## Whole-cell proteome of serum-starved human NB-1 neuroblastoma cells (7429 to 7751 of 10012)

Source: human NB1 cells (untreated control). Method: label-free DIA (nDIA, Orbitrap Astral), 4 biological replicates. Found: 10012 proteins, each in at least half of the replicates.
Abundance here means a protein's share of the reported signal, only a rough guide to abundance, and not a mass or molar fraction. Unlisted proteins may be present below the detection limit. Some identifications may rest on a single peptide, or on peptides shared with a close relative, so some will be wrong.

| gene name | protein id | amount (ppm) |
| --- | --- | --- |
| PTPRA | P18433 | 5.9 |
| MON1B | Q7L1V2 | 5.9 |
| MUL1 | Q969V5 | 5.9 |
| HASPIN | Q8TF76 | 5.9 |
| KLHL7 | Q8IXQ5 | 5.9 |
| DENND5B | Q6ZUT9 | 5.9 |
| SRSF8 | Q9BRL6 | 5.9 |
| CHST15 | Q7LFX5 | 5.9 |
| DNAJC25 | Q9H1X3 | 5.9 |
| SALL3 | Q9BXA9 | 5.9 |
| EPHB2 | P29323 | 5.9 |
| SP1 | P08047 | 5.9 |
| BMP2K | Q9NSY1 | 5.9 |
| SPIN2B | Q9BPZ2 | 5.9 |
| CAPS | Q13938 | 5.9 |
| SOCS2 | O14508 | 5.9 |
| MIS18A | Q9NYP9 | 5.9 |
| NCAM2 | O15394 | 5.9 |
| PLPP7 | Q8NBV4 | 5.9 |
| ZNF703 | Q9H7S9 | 5.8 |
| CCDC71 | Q8IV32 | 5.8 |
| MIF4GD | A9UHW6 | 5.8 |
| TP53 | P04637 | 5.8 |
| CRLF1 | O75462 | 5.8 |
| CSNK1G1 | Q9HCP0 | 5.8 |
| GAS6 | Q14393 | 5.8 |
| CACFD1 | Q9UGQ2 | 5.8 |
| SIK2 | Q9H0K1 | 5.8 |
| ZHX1 | Q9UKY1 | 5.8 |
| SPICE1 | Q8N0Z3 | 5.8 |
| XPA | P23025 | 5.8 |
| CNNM2 | Q9H8M5 | 5.8 |
| PRR14 | Q9BWN1 | 5.8 |
| HSPG2 | P98160 | 5.8 |
| ODF2 | Q5BJF6 | 5.8 |
| AP5Z1 | O43299 | 5.8 |
| BBS7 | Q8IWZ6 | 5.8 |
| GANC | Q8TET4 | 5.8 |
| RFX7 | Q2KHR2 | 5.8 |
| PCDHA6 | Q9UN73 | 5.8 |
| FAM3A | P98173 | 5.8 |
| SH3BP2 | P78314 | 5.8 |
| DEPTOR | Q8TB45 | 5.8 |
| RIOK3 | O14730 | 5.8 |
| MAP4K2 | Q12851 | 5.8 |
| PPP1R35 | Q8TAP8 | 5.8 |
| SLC25A35 | Q3KQZ1 | 5.8 |
| ZBTB43 | O43298 | 5.8 |
| CREB5 | Q02930 | 5.8 |
| SKA2 | Q8WVK7 | 5.8 |
| ZBED6 | P86452 | 5.8 |
| RPUSD4 | Q96CM3 | 5.8 |
| BCL2L12 | Q9HB09 | 5.7 |
| ZNF146 | Q15072 | 5.7 |
| POLR3K | Q9Y2Y1 | 5.7 |
| CEP128 | Q6ZU80 | 5.7 |
| S1PR1 | P21453 | 5.7 |
| IFT20 | Q8IY31 | 5.7 |
| TRIM67 | Q6ZTA4 | 5.7 |
| MON1A | Q86VX9 | 5.7 |
| TAF8 | Q7Z7C8 | 5.7 |
| WDFY2 | Q96P53 | 5.7 |
| ARRDC1 | Q8N5I2 | 5.7 |
| CINP | Q9BW66 | 5.7 |
| GDPGP1 | Q6ZNW5 | 5.7 |
| PITPNC1 | Q9UKF7 | 5.7 |
| CDH6 | P55285 | 5.7 |
| PAQR4 | Q8N4S7 | 5.7 |
| NEURL4 | Q96JN8 | 5.7 |
| ZNF646 | O15015 | 5.7 |
| GPR108 | Q9NPR9 | 5.7 |
| IFRD1 | O00458 | 5.7 |
| ZNF827 | Q17R98 | 5.7 |
| AHDC1 | Q5TGY3 | 5.7 |
| MMP24OS | A0A0U1RRL7 | 5.7 |
| ADAM22 | Q9P0K1 | 5.7 |
| CYTH3 | O43739 | 5.7 |
| PLEKHA1 | Q9HB21 | 5.7 |
| PKNOX2 | Q96KN3 | 5.7 |
| UNC13A | Q9UPW8 | 5.7 |
| DUSP4 | Q13115 | 5.6 |
| EFNB3 | Q15768 | 5.6 |
| PLCD4 | Q9BRC7 | 5.6 |
| APLP1 | P51693 | 5.6 |
| SOWAHC | Q53LP3 | 5.6 |
| TEPSIN | Q96N21 | 5.6 |
| METTL18 | O95568 | 5.6 |
| DKK3 | Q9UBP4 | 5.6 |
| FAAP100 | Q0VG06 | 5.6 |
| BRSK2 | Q8IWQ3 | 5.6 |
| SNN | O75324 | 5.6 |
| ADAT1 | Q9BUB4 | 5.6 |
| FAM117B | Q6P1L5 | 5.6 |
| PEG10 | Q86TG7 | 5.6 |
| CDC25C | P30307 | 5.6 |
| IQCB1 | Q15051 | 5.6 |
| GAB1 | Q13480 | 5.6 |
| FGFR3 | P22607 | 5.6 |
| SULT1A1 | P50225 | 5.6 |
| TMEM260 | Q9NX78 | 5.6 |
| POLR3GL | Q9BT43 | 5.6 |
| TPST2 | O60704 | 5.6 |
| JUN | P05412 | 5.6 |
| B9D1 | Q9UPM9 | 5.6 |
| ZNF771 | Q7L3S4 | 5.6 |
| OFD1 | O75665 | 5.6 |
| CCDC186 | Q7Z3E2 | 5.6 |
| TMEM169 | Q96HH4 | 5.6 |
| PLA2G6 | O60733 | 5.6 |
| ELAPOR2 | A8MWY0 | 5.6 |
| MYH1 | P12882 | 5.6 |
| INAFM2 | P0DMQ5 | 5.6 |
| CCNT2 | O60583 | 5.6 |
| PHF1 | O43189 | 5.6 |
| AREL1 | O15033 | 5.6 |
| NUDT12 | Q9BQG2 | 5.6 |
| LENG1 | Q96BZ8 | 5.6 |
| MPV17L2 | Q567V2 | 5.6 |
| MCUB | Q9NWR8 | 5.6 |
| PCMTD1 | Q96MG8 | 5.5 |
| DEPDC5 | O75140 | 5.5 |
| PPP1R12C | Q9BZL4 | 5.5 |
| ZNF358 | Q9NW07 | 5.5 |
| DYNLT2B | Q8WW35 | 5.5 |
| JUNB | P17275 | 5.5 |
| PKNOX1 | P55347 | 5.5 |
| SLC25A33 | Q9BSK2 | 5.5 |
| ZNF821 | O75541 | 5.5 |
| ESRRG | P62508 | 5.5 |
| PAX2 | Q02962 | 5.5 |
| ZFP62 | Q8NB50 | 5.5 |
| ZNF507 | Q8TCN5 | 5.5 |
| SLC29A3 | Q9BZD2 | 5.5 |
| CMTR2 | Q8IYT2 | 5.5 |
| PCDH9 | Q9HC56 | 5.5 |
| STARD4 | Q96DR4 | 5.5 |
| ZNF136 | P52737 | 5.5 |
| SCAI | Q8N9R8 | 5.5 |
| SALL2 | Q9Y467 | 5.5 |
| SDK1 | Q7Z5N4 | 5.5 |
| ABHD13 | Q7L211 | 5.5 |
| ANAPC15 | P60006 | 5.5 |
| OLFM1 | Q99784 | 5.5 |
| DNAJB9 | Q9UBS3 | 5.5 |
| PEMT | Q9UBM1 | 5.5 |
| POC5 | Q8NA72 | 5.4 |
| DNLZ | Q5SXM8 | 5.4 |
| BLTP1 | Q2LD37 | 5.4 |
| BTRC | Q9Y297 | 5.4 |
| ST6GALNAC4 | Q9H4F1 | 5.4 |
| C1orf210 | Q8IVY1 | 5.4 |
| TNRC6A | Q8NDV7 | 5.4 |
| DUSP14 | O95147 | 5.4 |
| SHB | Q15464 | 5.4 |
| BTN2A2 | Q8WVV5 | 5.4 |
| NKX2-4 | Q9H2Z4 | 5.4 |
| MT-ATP8 | P03928 | 5.4 |
| FADS6 | Q8N9I5 | 5.4 |
| RRAGA | Q7L523 | 5.4 |
| PDK2 | Q15119 | 5.4 |
| TENT2 | Q6PIY7 | 5.4 |
| DLX1 | P56177 | 5.4 |
| AFG1L | Q8WV93 | 5.4 |
| IGFBP5 | P24593 | 5.4 |
| NFAT5 | O94916 | 5.4 |
| NRBP2 | Q9NSY0 | 5.4 |
| CADM4 | Q8NFZ8 | 5.4 |
| DLGAP2 | Q9P1A6 | 5.4 |
| GLB1L2 | Q8IW92 | 5.4 |
| WWC2 | Q6AWC2 | 5.4 |
| RNF146 | Q9NTX7 | 5.4 |
| ZNF581 | Q9P0T4 | 5.4 |
| ATXN1L | P0C7T5 | 5.4 |
| PORCN | Q9H237 | 5.4 |
| LHPP | Q9H008 | 5.4 |
| RPP21 | Q9H633 | 5.4 |
| ALKBH3 | Q96Q83 | 5.4 |
| ALKBH8 | Q96BT7 | 5.4 |
| SDR39U1 | Q9NRG7 | 5.4 |
| FAM110A | Q9BQ89 | 5.4 |
| LMTK2 | Q8IWU2 | 5.4 |
| KDM6B | O15054 | 5.4 |
| LIMS2 | Q7Z4I7 | 5.4 |
| ARSK | Q6UWY0 | 5.4 |
| CNIH2 | Q6PI25 | 5.4 |
| E2F5 | Q15329 | 5.4 |
| PPP1R37 | O75864 | 5.4 |
| STMN4 | Q9H169 | 5.4 |
| GMIP | Q9P107 | 5.4 |
| DLL3 | Q9NYJ7 | 5.4 |
| EPB41L4A | Q9HCS5 | 5.4 |
| PPTC7 | Q8NI37 | 5.3 |
| ABHD17B | Q5VST6 | 5.3 |
| SPOCK1 | Q08629 | 5.3 |
| ANO8 | Q9HCE9 | 5.3 |
| TAF1 | P21675 | 5.3 |
| SLC16A7 | O60669 | 5.3 |
| SLC9A7 | Q96T83 | 5.3 |
| IKZF5 | Q9H5V7 | 5.3 |
| PARP16 | Q8N5Y8 | 5.3 |
| METTL2A | Q96IZ6 | 5.3 |
| TTC8 | Q8TAM2 | 5.3 |
| WDR83 | Q9BRX9 | 5.3 |
| TBC1D8 | O95759 | 5.3 |
| DCAF15 | Q66K64 | 5.3 |
| GLYCTK | Q8IVS8 | 5.3 |
| CACTIN | Q8WUQ7 | 5.3 |
| BCHE | P06276 | 5.3 |
| TOPORS | Q9NS56 | 5.3 |
| ARMCX6 | Q7L4S7 | 5.3 |
| TUBA8 | Q9NY65 | 5.3 |
| POMT2 | Q9UKY4 | 5.3 |
| C6orf136 | Q5SQH8 | 5.3 |
| NGRN | Q9NPE2 | 5.3 |
| CTC1 | Q2NKJ3 | 5.3 |
| NDRG1 | Q92597 | 5.3 |
| EIF2AK3 | Q9NZJ5 | 5.3 |
| RTL8B | Q17RB0 | 5.3 |
| LAMA3 | Q16787 | 5.3 |
| CASD1 | Q96PB1 | 5.3 |
| PEX12 | O00623 | 5.3 |
| RNF157 | Q96PX1 | 5.3 |
| RAVER2 | Q9HCJ3 | 5.3 |
| TM2D1 | Q9BX74 | 5.3 |
| CALCOCO1 | Q9P1Z2 | 5.3 |
| ABHD17A | Q96GS6 | 5.3 |
| NOCT | Q9UK39 | 5.3 |
| FAM168B | A1KXE4 | 5.3 |
| C9orf50 | Q5SZB4 | 5.3 |
| TLCD3A | Q8TBR7 | 5.3 |
| POLR1H | Q9P1U0 | 5.2 |
| IL17RA | Q96F46 | 5.2 |
| PXYLP1 | Q8TE99 | 5.2 |
| ZNF423 | Q2M1K9 | 5.2 |
| IMMP2L | Q96T52 | 5.2 |
| F13A1 | P00488 | 5.2 |
| ARSA | P15289 | 5.2 |
| SINHCAF | Q9NP50 | 5.2 |
| TIMP2 | P16035 | 5.2 |
| PTTG1IP | P53801 | 5.2 |
| BLM | P54132 | 5.2 |
| TRIM34 | Q9BYJ4 | 5.2 |
| IFT70A | Q86WT1 | 5.2 |
| OXR1 | Q8N573 | 5.2 |
| DTWD2 | Q8NBA8 | 5.2 |
| METTL15P1 | P0C7V9 | 5.2 |
| POMT1 | Q9Y6A1 | 5.2 |
| MLLT6 | P55198 | 5.2 |
| TMEM63C | Q9P1W3 | 5.2 |
| NFATC4 | Q14934 | 5.2 |
| BGN | P21810 | 5.2 |
| TICRR | Q7Z2Z1 | 5.2 |
| MED21 | Q13503 | 5.2 |
| BCDIN3D | Q7Z5W3 | 5.2 |
| MAP6 | Q96JE9 | 5.2 |
| KANSL2 | Q9H9L4 | 5.2 |
| MSL3 | Q8N5Y2 | 5.2 |
| AEBP2 | Q6ZN18 | 5.2 |
| LOXL3 | P58215 | 5.2 |
| MAN2B2 | Q9Y2E5 | 5.2 |
| PEX7 | O00628 | 5.2 |
| JOSD1 | Q15040 | 5.2 |
| STARD13 | Q9Y3M8 | 5.2 |
| AP1AR | Q63HQ0 | 5.2 |
| AMMECR1L | Q6DCA0 | 5.2 |
| PRDM15 | P57071 | 5.2 |
| CLK4 | Q9HAZ1 | 5.2 |
| CCDC102A | Q96A19 | 5.2 |
| IRS1 | P35568 | 5.2 |
| RND3 | P61587 | 5.2 |
| ELAC1 | Q9H777 | 5.2 |
| BCL2L2 | Q92843 | 5.2 |
| GARRE1 | O15063 | 5.2 |
| DCD | P81605 | 5.2 |
| ZFHX4 | Q86UP3 | 5.2 |
| PDSS2 | Q86YH6 | 5.2 |
| SAV1 | Q9H4B6 | 5.2 |
| PTTG1 | O95997 | 5.1 |
| COMTD1 | Q86VU5 | 5.1 |
| NOL4 | O94818 | 5.1 |
| ARV1 | Q9H2C2 | 5.1 |
| USP20 | Q9Y2K6 | 5.1 |
| TFAP4 | Q01664 | 5.1 |
| OXLD1 | Q5BKU9 | 5.1 |
| LMO4 | P61968 | 5.1 |
| KSR1 | Q8IVT5 | 5.1 |
| ZNF536 | O15090 | 5.1 |
| HOXC8 | P31273 | 5.1 |
| INPP5B | P32019 | 5.1 |
| ZBTB7B | O15156 | 5.1 |
| USP54 | Q70EL1 | 5.1 |
| FRA10AC1 | Q70Z53 | 5.1 |
| ARR3 | P36575 | 5.1 |
| SERPINB7 | O75635 | 5.1 |
| UNC5A | Q6ZN44 | 5.1 |
| SMTN | P53814 | 5.1 |
| AADAT | Q8N5Z0 | 5.1 |
| WRAP73 | Q9P2S5 | 5.1 |
| MAP3K11 | Q16584 | 5.1 |
| PLEKHG2 | Q9H7P9 | 5.1 |
| SDHAF2 | Q9NX18 | 5.1 |
| SLC41A1 | Q8IVJ1 | 5.1 |
| TCF19 | Q9Y242 | 5.1 |
| EPHB1 | P54762 | 5.1 |
| LIN52 | Q52LA3 | 5.1 |
| RC3H2 | Q9HBD1 | 5.1 |
| XKR6 | Q5GH73 | 5.1 |
| PGGHG | Q32M88 | 5.1 |
| ATP7B | P35670 | 5.1 |
| RADX | Q6NSI4 | 5.1 |
| SEPTIN4 | O43236 | 5.1 |
| VANGL1 | Q8TAA9 | 5.1 |
| PDE4B | Q07343 | 5 |
| RAB31 | Q13636 | 5 |
| MROH1 | Q8NDA8 | 5 |
| NETO2 | Q8NC67 | 5 |
| KAT6B | Q8WYB5 | 5 |
| SAT2 | Q96F10 | 5 |
| LRATD1 | Q96KN4 | 5 |
| JMJD7 | P0C870 | 5 |
| RBBP8 | Q99708 | 5 |
| SORCS3 | Q9UPU3 | 5 |
| DALRD3 | Q5D0E6 | 5 |